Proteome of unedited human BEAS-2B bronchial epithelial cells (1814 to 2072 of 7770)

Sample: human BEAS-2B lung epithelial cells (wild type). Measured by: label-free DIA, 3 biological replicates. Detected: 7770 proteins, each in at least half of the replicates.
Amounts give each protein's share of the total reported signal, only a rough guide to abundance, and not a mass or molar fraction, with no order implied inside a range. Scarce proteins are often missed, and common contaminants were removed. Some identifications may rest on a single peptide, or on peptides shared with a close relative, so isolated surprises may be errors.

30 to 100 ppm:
AASDHPPT (L-aminoadipate-semialdehyde dehydrogenase-phosphopantetheinyl transferase); ABHD10 (Palmitoyl-protein thioesterase ABHD10, mitochondrial); ACTR10 (Actin-related protein 10); AFAP1 (Actin filament-associated protein 1); AGK (Acylglycerol kinase, mitochondrial); AGPAT1 (1-acyl-sn-glycerol-3-phosphate acyltransferase alpha); AHCYL1 (S-adenosylhomocysteine hydrolase-like protein 1); ALDH1B1 (Aldehyde dehydrogenase X, mitochondrial); AMPD2 (AMP deaminase 2); ANAPC7 (Anaphase-promoting complex subunit 7); AP3D1 (AP-3 complex subunit delta-1); APOO (MICOS complex subunit MIC26); APPL2 (DCC-interacting protein 13-beta); ARGLU1 (Arginine and glutamate-rich protein 1); ARL2 (ADP-ribosylation factor-like protein 2); ARL2BP (ADP-ribosylation factor-like protein 2-binding protein); ASAP1 (Arf-GAP with SH3 domain, ANK repeat and PH domain-containing protein 1); ATAD3B (ATPase family AAA domain-containing protein 3B); ATP2B1 (Plasma membrane calcium-transporting ATPase 1); ATP6V1F (V-type proton ATPase subunit F); AURKB (Aurora kinase B); B4GALT1 (Beta-1,4-galactosyltransferase 1); BAIAP2 (BAR/IMD domain-containing adapter protein 2).
BYSL (Bystin); C1D (Nuclear nucleic acid-binding protein C1D); CAMK1 (Calcium/calmodulin-dependent protein kinase type 1); CAMK2D (Calcium/calmodulin-dependent protein kinase type II subunit delta); CD109 (CD109 antigen); CHP1 (Calcineurin B homologous protein 1); CLASP1 (CLIP-associating protein 1); CLPTM1 (Putative lipid scramblase CLPTM1); CNOT10 (CCR4-NOT transcription complex subunit 10); CNPY4 (Protein canopy homolog 4); COIL (Coilin); CORO7 (Coronin-7); CPSF1 (Cleavage and polyadenylation specificity factor subunit 1); CPSF3 (Cleavage and polyadenylation specificity factor subunit 3); CSNK2A2 (Casein kinase II subunit alpha'); CTBP1 (C-terminal-binding protein 1); CXorf38 (Uncharacterized protein CXorf38); DAG1 (Dystroglycan 1); DAGLB (Diacylglycerol lipase-beta); DCTN2 (Dynactin subunit 2); DDX18 (ATP-dependent RNA helicase DDX18); DDX56 (Probable ATP-dependent RNA helicase DDX56); DERA (Deoxyribose-phosphate aldolase).
DMD (Dystrophin); DNAJC10 (DnaJ homolog subfamily C member 10); DNMT1 (DNA (cytosine-5)-methyltransferase 1); DNPEP (Aspartyl aminopeptidase); DYNC1I2 (Cytoplasmic dynein 1 intermediate chain 2); ECHDC1 (Ethylmalonyl-CoA decarboxylase); EIF2B4 (Translation initiation factor eIF2B subunit delta); EIF4G3 (Eukaryotic translation initiation factor 4 gamma 3); ELP1 (Elongator complex protein 1); ELP3 (Elongator complex protein 3); EML3 (Echinoderm microtubule-associated protein-like 3); EML4 (Echinoderm microtubule-associated protein-like 4); ERCC2 (General transcription and DNA repair factor IIH helicase subunit XPD); ERGIC3 (Endoplasmic reticulum-Golgi intermediate compartment protein 3); ERO1A (ERO1-like protein alpha); EXOC7 (Exocyst complex component 7); EXOSC10 (Exosome complex component 10); EXOSC7 (Exosome complex component RRP42); FABP5 (Fatty acid-binding protein 5); FAHD2A (Oxaloacetate tautomerase FAHD2A, mitochondrial); FAM114A2 (Protein FAM114A2); FNTA (Protein farnesyltransferase/geranylgeranyltransferase type-1 subunit alpha); FTO (Alpha-ketoglutarate-dependent dioxygenase FTO).
GAA (Lysosomal alpha-glucosidase); GCSH (Glycine cleavage system H protein, mitochondrial); GFPT2 (Glutamine--fructose-6-phosphate aminotransferase [isomerizing] 2); GGCT (Gamma-glutamylcyclotransferase); GGCX (Vitamin K-dependent gamma-carboxylase); GMNN (Geminin); GNB4 (Guanine nucleotide-binding protein subunit beta-4); GNL1 (Guanine nucleotide-binding protein-like 1); GOLGA2 (Golgin subfamily A member 2); GPKOW (G-patch domain and KOW motifs-containing protein); GPNMB (Transmembrane glycoprotein NMB); GRIPAP1 (GRIP1-associated protein 1); GRSF1 (G-rich sequence factor 1); GSN (Gelsolin); GSS (Glutathione synthetase); GTF2F2 (General transcription factor IIF subunit 2); GYS1 (Glycogen [starch] synthase, muscle); H2BC12/H2BC12L/H2BC5/… (Histone H2B type 1-K); H3C1/H3-3A/H3-4/… (Histone H3.1); HEATR1 (HEAT repeat-containing protein 1); HIBADH (3-hydroxyisobutyrate dehydrogenase, mitochondrial); HIBCH (3-hydroxyisobutyryl-CoA hydrolase, mitochondrial); HINT2 (Adenosine 5'-monophosphoramidase HINT2).
HLTF (Helicase-like transcription factor); HPSE (Heparanase); IDH3G (Isocitrate dehydrogenase [NAD] subunit gamma, mitochondrial); IDI1 (Isopentenyl-diphosphate Delta-isomerase 1); IPO4 (Importin-4); IRGQ (Immunity-related GTPase family Q protein); ITGB4 (Integrin beta-4); ITSN2 (Intersectin-2); IVD (Isovaleryl-CoA dehydrogenase, mitochondrial); IWS1 (Protein IWS1 homolog); KDM5C (Lysine-specific demethylase 5C); KIFBP (KIF-binding protein); KIFC1 (Kinesin-like protein KIFC1); KNSTRN (Small kinetochore-associated protein); KNTC1 (Kinetochore-associated protein 1); KPNA1 (Importin subunit alpha-5); KTN1 (Kinectin); LACTB (Serine beta-lactamase-like protein LACTB, mitochondrial); LAMC1 (Laminin subunit gamma-1); LEMD2 (LEM domain-containing protein 2); LGALS3 (Galectin-3); LIG1 (DNA ligase 1); LMF2 (Lipase maturation factor 2).
LRRC57 (Leucine-rich repeat-containing protein 57); LRWD1 (Leucine-rich repeat and WD repeat-containing protein 1); MAP2K3 (Dual specificity mitogen-activated protein kinase kinase 3); MCAM (Cell surface glycoprotein MUC18); ME1 (NADP-dependent malic enzyme); MESD (LRP chaperone MESD); METAP1 (Methionine aminopeptidase 1); MFAP1 (Microfibrillar-associated protein 1); MFSD10 (Major facilitator superfamily domain-containing protein 10); MINPP1 (Multiple inositol polyphosphate phosphatase 1); MMS19 (MMS19 nucleotide excision repair protein homolog); MRPL41 (Large ribosomal subunit protein mL41); MRPL47 (Large ribosomal subunit protein uL29m); MRPS35 (Small ribosomal subunit protein mS35); MTMR1 (Phosphatidylinositol-3-phosphate phosphatase MTMR1); MYCBP (c-Myc-binding protein); NDUFA3 (NADH dehydrogenase [ubiquinone] 1 alpha subcomplex subunit 3); NDUFA9 (NADH dehydrogenase [ubiquinone] 1 alpha subcomplex subunit 9, mitochondrial); NDUFAF2 (NADH dehydrogenase [ubiquinone] 1 alpha subcomplex assembly factor 2); NDUFB5 (NADH dehydrogenase [ubiquinone] 1 beta subcomplex subunit 5, mitochondrial); NIP7 (60S ribosome subunit biogenesis protein NIP7 homolog); NIT2 (Omega-amidase NIT2); NLN (Neurolysin, mitochondrial).
NMI (N-myc-interactor); NMT1 (Glycylpeptide N-tetradecanoyltransferase 1); NOLC1 (Nucleolar and coiled-body phosphoprotein 1); NUDT1 (Oxidized purine nucleoside triphosphate hydrolase); NUMB (Protein numb homolog); NUP133 (Nuclear pore complex protein Nup133); NUP153 (Nuclear pore complex protein Nup153); NUP188 (Nucleoporin NUP188); NUP214 (Nuclear pore complex protein Nup214); NXF1 (Nuclear RNA export factor 1); NXN (Nucleoredoxin); OGFOD1 (Prolyl 3-hydroxylase OGFOD1); OGT (UDP-N-acetylglucosamine--peptide N-acetylglucosaminyltransferase 110 kDa subunit); PAPSS1 (Bifunctional 3'-phosphoadenosine 5'-phosphosulfate synthase 1); PCBD1 (Pterin-4-alpha-carbinolamine dehydratase); PCK2 (Phosphoenolpyruvate carboxykinase [GTP], mitochondrial); PDAP1 (28 kDa heat- and acid-stable phosphoprotein); PDCD4 (Programmed cell death protein 4); PDP1 ([Pyruvate dehydrogenase [acetyl-transferring]]-phosphatase 1, mitochondrial); PEF1 (Peflin); PHF5A (PHD finger-like domain-containing protein 5A); PIGK (GPI-anchor transamidase); PKN2 (Serine/threonine-protein kinase N2).
PLCB3 (1-phosphatidylinositol 4,5-bisphosphate phosphodiesterase beta-3); PNPT1 (Polyribonucleotide nucleotidyltransferase 1, mitochondrial); PODXL (Podocalyxin); POLA2 (DNA polymerase alpha subunit B); POLD2 (DNA polymerase delta subunit 2); POLDIP2 (Polymerase delta-interacting protein 2); POLR1C (DNA-directed RNA polymerases I and III subunit RPAC1); POLR2H (DNA-directed RNA polymerases I, II, and III subunit RPABC3); PPCS (Phosphopantothenate--cysteine ligase); PPM1B (Protein phosphatase 1B); PPP1R13L (RelA-associated inhibitor); PPP3CC (Serine/threonine-protein phosphatase 2B catalytic subunit gamma isoform); PPP3R1 (Calcineurin subunit B type 1); PRIM1 (DNA primase small subunit); PRKAG1 (5'-AMP-activated protein kinase subunit gamma-1); PRPF3 (U4/U6 small nuclear ribonucleoprotein Prp3); PSMD10 (26S proteasome non-ATPase regulatory subunit 10); PTBP3 (Polypyrimidine tract-binding protein 3); PWP1 (Periodic tryptophan protein 1 homolog); PYGB (Glycogen phosphorylase, brain form); QDPR (Dihydropteridine reductase); QNG1 (Queuosine 5'-phosphate N-glycosylase/hydrolase); QSOX1 (Sulfhydryl oxidase 1).
RAB3GAP2 (Rab3 GTPase-activating protein non-catalytic subunit); RAB5B (Ras-related protein Rab-5B); RABAC1 (Prenylated Rab acceptor protein 1); RABGEF1 (Rab5 GDP/GTP exchange factor); RALBP1 (RalA-binding protein 1); RALYL (RNA-binding Raly-like protein); RBM7 (RNA-binding protein 7); RHOT2 (Mitochondrial Rho GTPase 2); RMDN1 (Regulator of microtubule dynamics protein 1); RNMT (mRNA cap guanine-N(7) methyltransferase); RP2 (Protein XRP2); RPL19 (Large ribosomal subunit protein eL19); RXRB (Retinoic acid receptor RXR-beta); SCFD1 (Sec1 family domain-containing protein 1); SDCBP (Syntenin-1); SDF2L1 (Stromal cell-derived factor 2-like protein 1); SEC23IP (SEC23-interacting protein); SEC62 (Translocation protein SEC62); SEPHS1 (Selenide, water dikinase 1); SEPTIN10 (Septin-10); SEPTIN2 (Septin-2); SERINC1 (Serine incorporator 1); SF1 (Splicing factor 1).
SFT2D2 (Vesicle transport protein SFT2B); SFXN1 (Sideroflexin-1); SLK (STE20-like serine/threonine-protein kinase); SMAD3 (Mothers against decapentaplegic homolog 3); SMAD4 (Mothers against decapentaplegic homolog 4); SNTB2 (Beta-2-syntrophin); SNX2 (Sorting nexin-2); SNX27 (Sorting nexin-27); SPARC (SPARC); SPCS3 (Signal peptidase complex subunit 3); SPDL1 (Protein Spindly); SPPL2A (Signal peptide peptidase-like 2A); SRP14 (Signal recognition particle 14 kDa protein); STAT3 (Signal transducer and activator of transcription 3); STK24 (Serine/threonine-protein kinase 24); STK3 (Serine/threonine-protein kinase 3); STK38 (Serine/threonine-protein kinase 38); SYNGR1 (Synaptogyrin-1); TAF5 (Transcription initiation factor TFIID subunit 5); TATDN1 (Deoxyribonuclease TATDN1); TBCD (Tubulin-specific chaperone D); TBL1XR1 (F-box-like/WD repeat-containing protein TBL1XR1); THOC1 (THO complex subunit 1).
THOC2 (THO complex subunit 2); TIMM9 (Mitochondrial import inner membrane translocase subunit Tim9); TMED8 (Protein TMED8); TMEM214 (Transmembrane protein 214); TMEM245 (Transmembrane protein 245); TRAM1 (Translocating chain-associated membrane protein 1); TRAPPC3 (Trafficking protein particle complex subunit 3); TRIP10 (Cdc42-interacting protein 4); TRMT1 (tRNA (guanine(26)-N(2))-dimethyltransferase); TSNAX (Translin-associated protein X); TXNL4A (Thioredoxin-like protein 4A); U2SURP (U2 snRNP-associated SURP motif-containing protein); UACA (Uveal autoantigen with coiled-coil domains and ankyrin repeats); UBE2R2 (Ubiquitin-conjugating enzyme E2 R2); UBE2T (Ubiquitin-conjugating enzyme E2 T); UBQLN1 (Ubiquilin-1); UBR4 (E3 ubiquitin-protein ligase UBR4); UCHL5 (Ubiquitin carboxyl-terminal hydrolase isozyme L5); UFC1 (Ubiquitin-fold modifier-conjugating enzyme 1); USP7 (Ubiquitin carboxyl-terminal hydrolase 7); VAMP3 (Vesicle-associated membrane protein 3); VPS33B (Vacuolar protein sorting-associated protein 33B); WASHC3 (WASH complex subunit 3).
WDFY1 (WD repeat and FYVE domain-containing protein 1); WDR70 (WD repeat-containing protein 70); ZFPL1 (Zinc finger protein-like 1); ZMAT2 (Zinc finger matrin-type protein 2); ZMPSTE24 (CAAX prenyl protease 1 homolog); ZNF207 (BUB3-interacting and GLEBS motif-containing protein ZNF207).